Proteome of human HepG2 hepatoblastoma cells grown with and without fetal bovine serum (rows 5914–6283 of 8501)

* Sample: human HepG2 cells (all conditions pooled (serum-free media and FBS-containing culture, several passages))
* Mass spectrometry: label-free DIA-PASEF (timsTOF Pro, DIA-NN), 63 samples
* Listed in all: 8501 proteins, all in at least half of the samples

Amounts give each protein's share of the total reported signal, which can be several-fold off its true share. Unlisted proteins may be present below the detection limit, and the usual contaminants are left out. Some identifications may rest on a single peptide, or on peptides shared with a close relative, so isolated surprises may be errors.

{"Gene": "KANK4", "Share (ppm)": 13, "Detected in": "63/63"}
{"Gene": "DHPS", "Share (ppm)": 13, "Detected in": "63/63"}
{"Gene": "SAC3D1", "Share (ppm)": 13, "Detected in": "63/63"}
{"Gene": "VPS41", "Share (ppm)": 13, "Detected in": "63/63"}
{"Gene": "TACC2", "Share (ppm)": 13, "Detected in": "63/63"}
{"Gene": "WDCP", "Share (ppm)": 13, "Detected in": "63/63"}
{"Gene": "HSP90AA4P", "Share (ppm)": 13, "Detected in": "63/63"}
{"Gene": "RABEP1", "Share (ppm)": 13, "Detected in": "63/63"}
{"Gene": "HERPUD2", "Share (ppm)": 13, "Detected in": "63/63"}
{"Gene": "TAF1C", "Share (ppm)": 13, "Detected in": "63/63"}
{"Gene": "RNFT1", "Share (ppm)": 13, "Detected in": "63/63"}
{"Gene": "CCDC97", "Share (ppm)": 13, "Detected in": "63/63"}
{"Gene": "CADPS2", "Share (ppm)": 13, "Detected in": "63/63"}
{"Gene": "NSUN3", "Share (ppm)": 13, "Detected in": "63/63"}
{"Gene": "BOLA1", "Share (ppm)": 13, "Detected in": "63/63"}
{"Gene": "MED6", "Share (ppm)": 13, "Detected in": "63/63"}
{"Gene": "CCDC32", "Share (ppm)": 13, "Detected in": "59/63"}
{"Gene": "ANKLE2", "Share (ppm)": 13, "Detected in": "63/63"}
{"Gene": "SLC25A51", "Share (ppm)": 13, "Detected in": "63/63"}
{"Gene": "SGCE", "Share (ppm)": 13, "Detected in": "63/63"}
{"Gene": "TSPAN13", "Share (ppm)": 13, "Detected in": "63/63"}
{"Gene": "SAP30L", "Share (ppm)": 13, "Detected in": "62/63"}
{"Gene": "AP4M1", "Share (ppm)": 13, "Detected in": "63/63"}
{"Gene": "XPO6", "Share (ppm)": 13, "Detected in": "63/63"}
{"Gene": "ABTB2", "Share (ppm)": 13, "Detected in": "63/63"}
{"Gene": "SIKE1", "Share (ppm)": 13, "Detected in": "63/63"}
{"Gene": "DAGLB", "Share (ppm)": 13, "Detected in": "63/63"}
{"Gene": "NRP1", "Share (ppm)": 13, "Detected in": "63/63"}
{"Gene": "PPP4R4", "Share (ppm)": 13, "Detected in": "63/63"}
{"Gene": "PTGR2", "Share (ppm)": 13, "Detected in": "63/63"}
{"Gene": "TRAPPC13", "Share (ppm)": 13, "Detected in": "63/63"}
{"Gene": "SNX15", "Share (ppm)": 13, "Detected in": "63/63"}
{"Gene": "SASH1", "Share (ppm)": 13, "Detected in": "63/63"}
{"Gene": "SPAG5", "Share (ppm)": 13, "Detected in": "63/63"}
{"Gene": "PPP1R12C", "Share (ppm)": 13, "Detected in": "63/63"}
{"Gene": "DMXL1", "Share (ppm)": 13, "Detected in": "63/63"}
{"Gene": "PLEKHG3", "Share (ppm)": 13, "Detected in": "63/63"}
{"Gene": "RIC1", "Share (ppm)": 13, "Detected in": "63/63"}
{"Gene": "ABCC5", "Share (ppm)": 13, "Detected in": "63/63"}
{"Gene": "CMTM4", "Share (ppm)": 13, "Detected in": "63/63"}
{"Gene": "MAPKAPK3", "Share (ppm)": 13, "Detected in": "63/63"}
{"Gene": "ADCY9", "Share (ppm)": 13, "Detected in": "63/63"}
{"Gene": "JAK3", "Share (ppm)": 13, "Detected in": "63/63"}
{"Gene": "MBD2", "Share (ppm)": 13, "Detected in": "63/63"}
{"Gene": "WIPI1", "Share (ppm)": 13, "Detected in": "63/63"}
{"Gene": "KDM1B", "Share (ppm)": 13, "Detected in": "63/63"}
{"Gene": "A1BG", "Share (ppm)": 13, "Detected in": "63/63"}
{"Gene": "PNRC1", "Share (ppm)": 13, "Detected in": "39/63"}
{"Gene": "MYT1L", "Share (ppm)": 13, "Detected in": "58/63"}
{"Gene": "SLC35A1", "Share (ppm)": 13, "Detected in": "61/63"}
{"Gene": "STARD13", "Share (ppm)": 13, "Detected in": "63/63"}
{"Gene": "NAAA", "Share (ppm)": 13, "Detected in": "63/63"}
{"Gene": "PI4KB", "Share (ppm)": 13, "Detected in": "63/63"}
{"Gene": "ST7", "Share (ppm)": 13, "Detected in": "63/63"}
{"Gene": "LIPT2", "Share (ppm)": 13, "Detected in": "63/63"}
{"Gene": "MPC1", "Share (ppm)": 13, "Detected in": "63/63"}
{"Gene": "NDC80", "Share (ppm)": 13, "Detected in": "62/63"}
{"Gene": "NCKAP1L", "Share (ppm)": 13, "Detected in": "36/63"}
{"Gene": "CIDEB", "Share (ppm)": 13, "Detected in": "61/63"}
{"Gene": "TRAF4", "Share (ppm)": 13, "Detected in": "63/63"}
{"Gene": "GTF2H5", "Share (ppm)": 13, "Detected in": "63/63"}
{"Gene": "TNIP1", "Share (ppm)": 13, "Detected in": "63/63"}
{"Gene": "MED18", "Share (ppm)": 13, "Detected in": "63/63"}
{"Gene": "RNF115", "Share (ppm)": 13, "Detected in": "47/63"}
{"Gene": "FBXW11", "Share (ppm)": 13, "Detected in": "63/63"}
{"Gene": "ZFHX3", "Share (ppm)": 13, "Detected in": "63/63"}
{"Gene": "RPS6KC1", "Share (ppm)": 13, "Detected in": "63/63"}
{"Gene": "AGO3", "Share (ppm)": 13, "Detected in": "62/63"}
{"Gene": "TMEM115", "Share (ppm)": 13, "Detected in": "63/63"}
{"Gene": "URGCP", "Share (ppm)": 13, "Detected in": "63/63"}
{"Gene": "TAX1BP1", "Share (ppm)": 13, "Detected in": "63/63"}
{"Gene": "GLTP", "Share (ppm)": 13, "Detected in": "63/63"}
{"Gene": "HMGCR", "Share (ppm)": 13, "Detected in": "63/63"}
{"Gene": "SEZ6L2", "Share (ppm)": 13, "Detected in": "63/63"}
{"Gene": "MAPKAP1", "Share (ppm)": 13, "Detected in": "62/63"}
{"Gene": "GIGYF1", "Share (ppm)": 13, "Detected in": "62/63"}
{"Gene": "FDX2", "Share (ppm)": 13, "Detected in": "63/63"}
{"Gene": "VPS13B", "Share (ppm)": 13, "Detected in": "63/63"}
{"Gene": "OGDHL", "Share (ppm)": 13, "Detected in": "52/63"}
{"Gene": "CLCN3", "Share (ppm)": 13, "Detected in": "63/63"}
{"Gene": "ZNHIT2", "Share (ppm)": 13, "Detected in": "63/63"}
{"Gene": "STK3", "Share (ppm)": 13, "Detected in": "63/63"}
{"Gene": "FOXN3", "Share (ppm)": 13, "Detected in": "52/63"}
{"Gene": "ATXN7L3B", "Share (ppm)": 13, "Detected in": "63/63"}
{"Gene": "DNAJB12", "Share (ppm)": 13, "Detected in": "63/63"}
{"Gene": "RNF25", "Share (ppm)": 13, "Detected in": "63/63"}
{"Gene": "MISP", "Share (ppm)": 13, "Detected in": "63/63"}
{"Gene": "PPP2R5A", "Share (ppm)": 13, "Detected in": "63/63"}
{"Gene": "MFSD1", "Share (ppm)": 13, "Detected in": "63/63"}
{"Gene": "HOMEZ", "Share (ppm)": 13, "Detected in": "63/63"}
{"Gene": "PCK1", "Share (ppm)": 13, "Detected in": "63/63"}
{"Gene": "SLC25A40", "Share (ppm)": 13, "Detected in": "63/63"}
{"Gene": "HMBOX1", "Share (ppm)": 13, "Detected in": "63/63"}
{"Gene": "SCGN", "Share (ppm)": 13, "Detected in": "59/63"}
{"Gene": "MAZ", "Share (ppm)": 13, "Detected in": "63/63"}
{"Gene": "DAXX", "Share (ppm)": 13, "Detected in": "63/63"}
{"Gene": "FAM118B", "Share (ppm)": 13, "Detected in": "63/63"}
{"Gene": "CEP192", "Share (ppm)": 13, "Detected in": "63/63"}
{"Gene": "TTF1", "Share (ppm)": 13, "Detected in": "63/63"}
{"Gene": "TBCEL", "Share (ppm)": 13, "Detected in": "63/63"}
{"Gene": "EAPP", "Share (ppm)": 13, "Detected in": "63/63"}
{"Gene": "KLHL36", "Share (ppm)": 13, "Detected in": "63/63"}
{"Gene": "SPPL2B", "Share (ppm)": 13, "Detected in": "63/63"}
{"Gene": "ZDHHC17", "Share (ppm)": 13, "Detected in": "63/63"}
{"Gene": "HSD3B1", "Share (ppm)": 13, "Detected in": "32/63"}
{"Gene": "AADAT", "Share (ppm)": 13, "Detected in": "63/63"}
{"Gene": "ARHGEF11", "Share (ppm)": 13, "Detected in": "63/63"}
{"Gene": "BRAF", "Share (ppm)": 13, "Detected in": "63/63"}
{"Gene": "KDM6A", "Share (ppm)": 13, "Detected in": "63/63"}
{"Gene": "CENPQ", "Share (ppm)": 13, "Detected in": "63/63"}
{"Gene": "TUSC2", "Share (ppm)": 13, "Detected in": "53/63"}
{"Gene": "DNAJC15", "Share (ppm)": 13, "Detected in": "53/63"}
{"Gene": "SIPA1L1", "Share (ppm)": 13, "Detected in": "63/63"}
{"Gene": "NFATC3", "Share (ppm)": 13, "Detected in": "63/63"}
{"Gene": "ACTR6", "Share (ppm)": 13, "Detected in": "63/63"}
{"Gene": "STXBP1", "Share (ppm)": 13, "Detected in": "63/63"}
{"Gene": "CYB561D2", "Share (ppm)": 13, "Detected in": "63/63"}
{"Gene": "ZNF865", "Share (ppm)": 13, "Detected in": "60/63"}
{"Gene": "NINJ1", "Share (ppm)": 13, "Detected in": "63/63"}
{"Gene": "WDSUB1", "Share (ppm)": 13, "Detected in": "63/63"}
{"Gene": "SLC20A2", "Share (ppm)": 13, "Detected in": "63/63"}
{"Gene": "EEF1AKMT2", "Share (ppm)": 13, "Detected in": "62/63"}
{"Gene": "UBE2J1", "Share (ppm)": 13, "Detected in": "63/63"}
{"Gene": "LIG4", "Share (ppm)": 13, "Detected in": "63/63"}
{"Gene": "POP5", "Share (ppm)": 13, "Detected in": "63/63"}
{"Gene": "PDK2", "Share (ppm)": 13, "Detected in": "63/63"}
{"Gene": "PRMT6", "Share (ppm)": 13, "Detected in": "63/63"}
{"Gene": "CWC25", "Share (ppm)": 13, "Detected in": "63/63"}
{"Gene": "SOS1", "Share (ppm)": 13, "Detected in": "63/63"}
{"Gene": "KRT7", "Share (ppm)": 13, "Detected in": "63/63"}
{"Gene": "PRR5", "Share (ppm)": 13, "Detected in": "63/63"}
{"Gene": "ATP9A", "Share (ppm)": 13, "Detected in": "63/63"}
{"Gene": "DNTTIP1", "Share (ppm)": 13, "Detected in": "63/63"}
{"Gene": "TOR4A", "Share (ppm)": 13, "Detected in": "62/63"}
{"Gene": "COCH", "Share (ppm)": 13, "Detected in": "63/63"}
{"Gene": "SGTB", "Share (ppm)": 13, "Detected in": "63/63"}
{"Gene": "ANKRD50", "Share (ppm)": 12, "Detected in": "63/63"}
{"Gene": "WDR13", "Share (ppm)": 12, "Detected in": "63/63"}
{"Gene": "PHC3", "Share (ppm)": 12, "Detected in": "63/63"}
{"Gene": "E2F4", "Share (ppm)": 12, "Detected in": "63/63"}
{"Gene": "PEX19", "Share (ppm)": 12, "Detected in": "63/63"}
{"Gene": "PABIR1", "Share (ppm)": 12, "Detected in": "63/63"}
{"Gene": "MDK", "Share (ppm)": 12, "Detected in": "63/63"}
{"Gene": "TRIM11", "Share (ppm)": 12, "Detected in": "63/63"}
{"Gene": "SDC2", "Share (ppm)": 12, "Detected in": "63/63"}
{"Gene": "RALGPS2", "Share (ppm)": 12, "Detected in": "63/63"}
{"Gene": "SLC7A6OS", "Share (ppm)": 12, "Detected in": "63/63"}
{"Gene": "HECTD4", "Share (ppm)": 12, "Detected in": "63/63"}
{"Gene": "KANSL3", "Share (ppm)": 12, "Detected in": "63/63"}
{"Gene": "ANLN", "Share (ppm)": 12, "Detected in": "63/63"}
{"Gene": "FANCD2", "Share (ppm)": 12, "Detected in": "63/63"}
{"Gene": "PHF2", "Share (ppm)": 12, "Detected in": "63/63"}
{"Gene": "ASXL2", "Share (ppm)": 12, "Detected in": "63/63"}
{"Gene": "CNNM2", "Share (ppm)": 12, "Detected in": "63/63"}
{"Gene": "CHN2", "Share (ppm)": 12, "Detected in": "63/63"}
{"Gene": "GZF1", "Share (ppm)": 12, "Detected in": "63/63"}
{"Gene": "PIEZO1", "Share (ppm)": 12, "Detected in": "63/63"}
{"Gene": "ZNF384", "Share (ppm)": 12, "Detected in": "63/63"}
{"Gene": "RTL8A", "Share (ppm)": 12, "Detected in": "49/63"}
{"Gene": "PPP3CB", "Share (ppm)": 12, "Detected in": "63/63"}
{"Gene": "DDA1", "Share (ppm)": 12, "Detected in": "63/63"}
{"Gene": "NLRC4", "Share (ppm)": 12, "Detected in": "53/63"}
{"Gene": "DROSHA", "Share (ppm)": 12, "Detected in": "63/63"}
{"Gene": "PRMT7", "Share (ppm)": 12, "Detected in": "63/63"}
{"Gene": "PEX11A", "Share (ppm)": 12, "Detected in": "63/63"}
{"Gene": "TYSND1", "Share (ppm)": 12, "Detected in": "63/63"}
{"Gene": "FRMD8", "Share (ppm)": 12, "Detected in": "63/63"}
{"Gene": "ARID4A", "Share (ppm)": 12, "Detected in": "63/63"}
{"Gene": "MLLT6", "Share (ppm)": 12, "Detected in": "63/63"}
{"Gene": "SLC25A29", "Share (ppm)": 12, "Detected in": "59/63"}
{"Gene": "PDP1", "Share (ppm)": 12, "Detected in": "63/63"}
{"Gene": "FYCO1", "Share (ppm)": 12, "Detected in": "63/63"}
{"Gene": "CCND1", "Share (ppm)": 12, "Detected in": "62/63"}
{"Gene": "CBFB", "Share (ppm)": 12, "Detected in": "63/63"}
{"Gene": "CXorf38", "Share (ppm)": 12, "Detected in": "63/63"}
{"Gene": "ARHGAP21", "Share (ppm)": 12, "Detected in": "63/63"}
{"Gene": "UCKL1", "Share (ppm)": 12, "Detected in": "63/63"}
{"Gene": "AKTIP", "Share (ppm)": 12, "Detected in": "63/63"}
{"Gene": "C15orf39", "Share (ppm)": 12, "Detected in": "63/63"}
{"Gene": "TERF1", "Share (ppm)": 12, "Detected in": "61/63"}
{"Gene": "DMXL2", "Share (ppm)": 12, "Detected in": "63/63"}
{"Gene": "TNFAIP8L1", "Share (ppm)": 12, "Detected in": "62/63"}
{"Gene": "PATJ", "Share (ppm)": 12, "Detected in": "63/63"}
{"Gene": "CBX2", "Share (ppm)": 12, "Detected in": "63/63"}
{"Gene": "WDFY3", "Share (ppm)": 12, "Detected in": "63/63"}
{"Gene": "EIF4ENIF1", "Share (ppm)": 12, "Detected in": "63/63"}
{"Gene": "RAC3", "Share (ppm)": 12, "Detected in": "55/63"}
{"Gene": "DTNBP1", "Share (ppm)": 12, "Detected in": "63/63"}
{"Gene": "SNX7", "Share (ppm)": 12, "Detected in": "63/63"}
{"Gene": "FAM111A", "Share (ppm)": 12, "Detected in": "59/63"}
{"Gene": "SLC25A25", "Share (ppm)": 12, "Detected in": "63/63"}
{"Gene": "NEU4", "Share (ppm)": 12, "Detected in": "63/63"}
{"Gene": "ORC1", "Share (ppm)": 12, "Detected in": "63/63"}
{"Gene": "ST3GAL6", "Share (ppm)": 12, "Detected in": "63/63"}
{"Gene": "ACBD7", "Share (ppm)": 12, "Detected in": "63/63"}
{"Gene": "CAMKMT", "Share (ppm)": 12, "Detected in": "60/63"}
{"Gene": "TCEAL4", "Share (ppm)": 12, "Detected in": "63/63"}
{"Gene": "SPNS1", "Share (ppm)": 12, "Detected in": "61/63"}
{"Gene": "TMEM222", "Share (ppm)": 12, "Detected in": "63/63"}
{"Gene": "ZCCHC17", "Share (ppm)": 12, "Detected in": "63/63"}
{"Gene": "TMEM186", "Share (ppm)": 12, "Detected in": "63/63"}
{"Gene": "VGLL4", "Share (ppm)": 12, "Detected in": "57/63"}
{"Gene": "ADAT3", "Share (ppm)": 12, "Detected in": "63/63"}
{"Gene": "BNIP3", "Share (ppm)": 12, "Detected in": "61/63"}
{"Gene": "ELOVL7", "Share (ppm)": 12, "Detected in": "63/63"}
{"Gene": "CHSY1", "Share (ppm)": 12, "Detected in": "63/63"}
{"Gene": "IRAK1", "Share (ppm)": 12, "Detected in": "63/63"}
{"Gene": "EML2", "Share (ppm)": 12, "Detected in": "63/63"}
{"Gene": "ASF1A", "Share (ppm)": 12, "Detected in": "63/63"}
{"Gene": "ASPHD1", "Share (ppm)": 12, "Detected in": "63/63"}
{"Gene": "PGS1", "Share (ppm)": 12, "Detected in": "63/63"}
{"Gene": "SDHAF2", "Share (ppm)": 12, "Detected in": "63/63"}
{"Gene": "SLC35A3", "Share (ppm)": 12, "Detected in": "63/63"}
{"Gene": "MIF4GD", "Share (ppm)": 12, "Detected in": "63/63"}
{"Gene": "TBC1D10A", "Share (ppm)": 12, "Detected in": "63/63"}
{"Gene": "TMUB2", "Share (ppm)": 12, "Detected in": "63/63"}
{"Gene": "ITPRIPL2", "Share (ppm)": 12, "Detected in": "63/63"}
{"Gene": "TMEM259", "Share (ppm)": 12, "Detected in": "63/63"}
{"Gene": "LRIF1", "Share (ppm)": 12, "Detected in": "63/63"}
{"Gene": "C1orf52", "Share (ppm)": 12, "Detected in": "62/63"}
{"Gene": "KIFAP3", "Share (ppm)": 12, "Detected in": "63/63"}
{"Gene": "BCL9L", "Share (ppm)": 12, "Detected in": "63/63"}
{"Gene": "ADGB", "Share (ppm)": 12, "Detected in": "60/63"}
{"Gene": "MKRN2", "Share (ppm)": 12, "Detected in": "63/63"}
{"Gene": "NAT1", "Share (ppm)": 12, "Detected in": "63/63"}
{"Gene": "TYRO3", "Share (ppm)": 12, "Detected in": "59/63"}
{"Gene": "CHTF8", "Share (ppm)": 12, "Detected in": "59/63"}
{"Gene": "HAUS3", "Share (ppm)": 12, "Detected in": "63/63"}
{"Gene": "SDHAF1", "Share (ppm)": 12, "Detected in": "52/63"}
{"Gene": "ABHD15", "Share (ppm)": 12, "Detected in": "63/63"}
{"Gene": "SIRT6", "Share (ppm)": 12, "Detected in": "63/63"}
{"Gene": "PIAS1", "Share (ppm)": 12, "Detected in": "63/63"}
{"Gene": "AKT2", "Share (ppm)": 12, "Detected in": "63/63"}
{"Gene": "MANSC1", "Share (ppm)": 12, "Detected in": "63/63"}
{"Gene": "MBTPS1", "Share (ppm)": 12, "Detected in": "63/63"}
{"Gene": "IRAK2", "Share (ppm)": 12, "Detected in": "63/63"}
{"Gene": "PXK", "Share (ppm)": 12, "Detected in": "62/63"}
{"Gene": "TWNK", "Share (ppm)": 12, "Detected in": "63/63"}
{"Gene": "GPAT4", "Share (ppm)": 12, "Detected in": "63/63"}
{"Gene": "SULT1E1", "Share (ppm)": 12, "Detected in": "63/63"}
{"Gene": "EIF1AD", "Share (ppm)": 12, "Detected in": "63/63"}
{"Gene": "HIKESHI", "Share (ppm)": 12, "Detected in": "63/63"}
{"Gene": "TYMS", "Share (ppm)": 12, "Detected in": "62/63"}
{"Gene": "DESI1", "Share (ppm)": 12, "Detected in": "59/63"}
{"Gene": "TMEM30CP", "Share (ppm)": 12, "Detected in": "42/63"}
{"Gene": "KDM4D", "Share (ppm)": 12, "Detected in": "63/63"}
{"Gene": "GNB3", "Share (ppm)": 12, "Detected in": "41/63"}
{"Gene": "C1orf198", "Share (ppm)": 12, "Detected in": "63/63"}
{"Gene": "PEAK1", "Share (ppm)": 12, "Detected in": "63/63"}
{"Gene": "VPS50", "Share (ppm)": 12, "Detected in": "63/63"}
{"Gene": "MADD", "Share (ppm)": 12, "Detected in": "63/63"}
{"Gene": "TJP3", "Share (ppm)": 12, "Detected in": "63/63"}
{"Gene": "MEA1", "Share (ppm)": 12, "Detected in": "61/63"}
{"Gene": "TAB2", "Share (ppm)": 12, "Detected in": "63/63"}
{"Gene": "SLC5A3", "Share (ppm)": 12, "Detected in": "63/63"}
{"Gene": "DSCC1", "Share (ppm)": 12, "Detected in": "63/63"}
{"Gene": "C19orf12", "Share (ppm)": 12, "Detected in": "63/63"}
{"Gene": "UBE2G2", "Share (ppm)": 12, "Detected in": "63/63"}
{"Gene": "XIAP", "Share (ppm)": 12, "Detected in": "63/63"}
{"Gene": "MCTS2", "Share (ppm)": 12, "Detected in": "59/63"}
{"Gene": "ARRDC1", "Share (ppm)": 12, "Detected in": "63/63"}
{"Gene": "CDK17", "Share (ppm)": 12, "Detected in": "63/63"}
{"Gene": "CTDSP1", "Share (ppm)": 12, "Detected in": "63/63"}
{"Gene": "SPC24", "Share (ppm)": 12, "Detected in": "63/63"}
{"Gene": "RAB42", "Share (ppm)": 12, "Detected in": "63/63"}
{"Gene": "NHSL1", "Share (ppm)": 12, "Detected in": "63/63"}
{"Gene": "KDM8", "Share (ppm)": 12, "Detected in": "63/63"}
{"Gene": "TBC1D2B", "Share (ppm)": 12, "Detected in": "63/63"}
{"Gene": "MTERF1", "Share (ppm)": 12, "Detected in": "63/63"}
{"Gene": "CEP85", "Share (ppm)": 12, "Detected in": "63/63"}
{"Gene": "RAD17", "Share (ppm)": 12, "Detected in": "63/63"}
{"Gene": "TAF1A", "Share (ppm)": 12, "Detected in": "63/63"}
{"Gene": "INPP5F", "Share (ppm)": 12, "Detected in": "63/63"}
{"Gene": "RHBDD1", "Share (ppm)": 12, "Detected in": "61/63"}
{"Gene": "CRADD", "Share (ppm)": 12, "Detected in": "63/63"}
{"Gene": "MED26", "Share (ppm)": 12, "Detected in": "63/63"}
{"Gene": "RCOR3", "Share (ppm)": 12, "Detected in": "63/63"}
{"Gene": "MZT2B", "Share (ppm)": 12, "Detected in": "63/63"}
{"Gene": "DXO", "Share (ppm)": 12, "Detected in": "62/63"}
{"Gene": "ATAT1", "Share (ppm)": 12, "Detected in": "63/63"}
{"Gene": "NCAPG2", "Share (ppm)": 12, "Detected in": "63/63"}
{"Gene": "ICE2", "Share (ppm)": 12, "Detected in": "63/63"}
{"Gene": "DENND11", "Share (ppm)": 12, "Detected in": "63/63"}
{"Gene": "TRIM4", "Share (ppm)": 12, "Detected in": "63/63"}
{"Gene": "USP22", "Share (ppm)": 12, "Detected in": "63/63"}
{"Gene": "FADD", "Share (ppm)": 12, "Detected in": "63/63"}
{"Gene": "BRAP", "Share (ppm)": 12, "Detected in": "63/63"}
{"Gene": "MISP3", "Share (ppm)": 12, "Detected in": "63/63"}
{"Gene": "SYF2", "Share (ppm)": 12, "Detected in": "63/63"}
{"Gene": "ZDHHC9", "Share (ppm)": 12, "Detected in": "57/63"}
{"Gene": "WDR37", "Share (ppm)": 12, "Detected in": "63/63"}
{"Gene": "MAP4K5", "Share (ppm)": 12, "Detected in": "63/63"}
{"Gene": "FHIT", "Share (ppm)": 12, "Detected in": "60/63"}
{"Gene": "SLC25A44", "Share (ppm)": 12, "Detected in": "63/63"}
{"Gene": "CREBBP", "Share (ppm)": 12, "Detected in": "63/63"}
{"Gene": "TMEM104", "Share (ppm)": 12, "Detected in": "61/63"}
{"Gene": "AP1AR", "Share (ppm)": 12, "Detected in": "63/63"}
{"Gene": "METTL2B", "Share (ppm)": 12, "Detected in": "63/63"}
{"Gene": "PALM", "Share (ppm)": 12, "Detected in": "63/63"}
{"Gene": "C15orf40", "Share (ppm)": 12, "Detected in": "63/63"}
{"Gene": "OTUD4", "Share (ppm)": 12, "Detected in": "63/63"}
{"Gene": "CCPG1", "Share (ppm)": 12, "Detected in": "63/63"}
{"Gene": "CNOT6", "Share (ppm)": 12, "Detected in": "63/63"}
{"Gene": "C14orf119", "Share (ppm)": 12, "Detected in": "62/63"}
{"Gene": "IPO13", "Share (ppm)": 12, "Detected in": "63/63"}
{"Gene": "MAP3K7", "Share (ppm)": 12, "Detected in": "63/63"}
{"Gene": "MAP3K8", "Share (ppm)": 12, "Detected in": "53/63"}
{"Gene": "PBX2", "Share (ppm)": 12, "Detected in": "63/63"}
{"Gene": "TRIM14", "Share (ppm)": 12, "Detected in": "63/63"}
{"Gene": "JMJD6", "Share (ppm)": 12, "Detected in": "63/63"}
{"Gene": "NUDT7", "Share (ppm)": 12, "Detected in": "63/63"}
{"Gene": "GFOD2", "Share (ppm)": 12, "Detected in": "63/63"}
{"Gene": "NAF1", "Share (ppm)": 12, "Detected in": "63/63"}
{"Gene": "TCF7", "Share (ppm)": 11, "Detected in": "63/63"}
{"Gene": "SKI", "Share (ppm)": 11, "Detected in": "63/63"}
{"Gene": "PHF1", "Share (ppm)": 11, "Detected in": "63/63"}
{"Gene": "MCRS1", "Share (ppm)": 11, "Detected in": "63/63"}
{"Gene": "NARF", "Share (ppm)": 11, "Detected in": "62/63"}
{"Gene": "FBXO44", "Share (ppm)": 11, "Detected in": "62/63"}
{"Gene": "NCOR2", "Share (ppm)": 11, "Detected in": "63/63"}
{"Gene": "IFT140", "Share (ppm)": 11, "Detected in": "63/63"}
{"Gene": "ENTPD7", "Share (ppm)": 11, "Detected in": "63/63"}
{"Gene": "FOXJ3", "Share (ppm)": 11, "Detected in": "63/63"}
{"Gene": "CHURC1", "Share (ppm)": 11, "Detected in": "44/63"}
{"Gene": "OTUD7B", "Share (ppm)": 11, "Detected in": "63/63"}
{"Gene": "BANP", "Share (ppm)": 11, "Detected in": "63/63"}
{"Gene": "C12orf57", "Share (ppm)": 11, "Detected in": "63/63"}
{"Gene": "NMRAL1", "Share (ppm)": 11, "Detected in": "60/63"}
{"Gene": "PHAF1", "Share (ppm)": 11, "Detected in": "63/63"}
{"Gene": "ARHGAP26", "Share (ppm)": 11, "Detected in": "63/63"}
{"Gene": "NF2", "Share (ppm)": 11, "Detected in": "63/63"}
{"Gene": "ZFX", "Share (ppm)": 11, "Detected in": "63/63"}
{"Gene": "KIF16B", "Share (ppm)": 11, "Detected in": "63/63"}
{"Gene": "IGF1R", "Share (ppm)": 11, "Detected in": "63/63"}
{"Gene": "TNFRSF21", "Share (ppm)": 11, "Detected in": "63/63"}
{"Gene": "CLDN19", "Share (ppm)": 11, "Detected in": "52/63"}
{"Gene": "MNT", "Share (ppm)": 11, "Detected in": "62/63"}
{"Gene": "ZFAND1", "Share (ppm)": 11, "Detected in": "63/63"}
{"Gene": "OTUD6B", "Share (ppm)": 11, "Detected in": "63/63"}
{"Gene": "ZNF672", "Share (ppm)": 11, "Detected in": "63/63"}
{"Gene": "SREBF2", "Share (ppm)": 11, "Detected in": "63/63"}
{"Gene": "HIRIP3", "Share (ppm)": 11, "Detected in": "61/63"}
{"Gene": "LCMT2", "Share (ppm)": 11, "Detected in": "63/63"}
{"Gene": "YJU2B", "Share (ppm)": 11, "Detected in": "63/63"}
{"Gene": "ENGASE", "Share (ppm)": 11, "Detected in": "63/63"}
{"Gene": "SIN3B", "Share (ppm)": 11, "Detected in": "63/63"}
{"Gene": "GLS2", "Share (ppm)": 11, "Detected in": "63/63"}
{"Gene": "UBXN8", "Share (ppm)": 11, "Detected in": "63/63"}
{"Gene": "FAM107B", "Share (ppm)": 11, "Detected in": "63/63"}
{"Gene": "ZNF579", "Share (ppm)": 11, "Detected in": "49/63"}
{"Gene": "SHROOM2", "Share (ppm)": 11, "Detected in": "63/63"}
{"Gene": "DENND1A", "Share (ppm)": 11, "Detected in": "63/63"}
{"Gene": "GRPEL2", "Share (ppm)": 11, "Detected in": "62/63"}
{"Gene": "ATG101", "Share (ppm)": 11, "Detected in": "59/63"}
{"Gene": "ATF7", "Share (ppm)": 11, "Detected in": "63/63"}
{"Gene": "TIMMDC1", "Share (ppm)": 11, "Detected in": "63/63"}
{"Gene": "MMAA", "Share (ppm)": 11, "Detected in": "63/63"}
{"Gene": "CLEC16A", "Share (ppm)": 11, "Detected in": "63/63"}
{"Gene": "SLC6A9", "Share (ppm)": 11, "Detected in": "62/63"}
{"Gene": "CLN3", "Share (ppm)": 11, "Detected in": "58/63"}
{"Gene": "TRIT1", "Share (ppm)": 11, "Detected in": "63/63"}
{"Gene": "SLC25A26", "Share (ppm)": 11, "Detected in": "63/63"}
{"Gene": "PHF20L1", "Share (ppm)": 11, "Detected in": "61/63"}
{"Gene": "TNS2", "Share (ppm)": 11, "Detected in": "52/63"}
{"Gene": "SERPINI1", "Share (ppm)": 11, "Detected in": "58/63"}
{"Gene": "SEMA3B", "Share (ppm)": 11, "Detected in": "63/63"}
{"Gene": "TMEM39A", "Share (ppm)": 11, "Detected in": "63/63"}
{"Gene": "PBLD", "Share (ppm)": 11, "Detected in": "63/63"}
{"Gene": "METTL26", "Share (ppm)": 11, "Detected in": "63/63"}
{"Gene": "CYB5R4", "Share (ppm)": 11, "Detected in": "63/63"}